# HPAT3 (Hydroxyproline O-arabinosyltransferase 3) in Arabidopsis thaliana

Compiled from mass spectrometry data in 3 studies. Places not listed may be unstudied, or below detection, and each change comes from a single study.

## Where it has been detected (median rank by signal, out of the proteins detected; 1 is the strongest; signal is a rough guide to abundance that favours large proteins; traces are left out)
* cell suspension culture	#3300 of 4800 (1 study)
* whole plant	#5900 of 10000 (1 study)

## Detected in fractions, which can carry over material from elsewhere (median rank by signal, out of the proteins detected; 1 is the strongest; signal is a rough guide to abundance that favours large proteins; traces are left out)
* root, plasma membrane	#800 of 4800 (1 study)

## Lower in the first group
* Arabidopsis thaliana cell suspension cultures | light-grown vs dark-grown | quantified only in dark (n=4)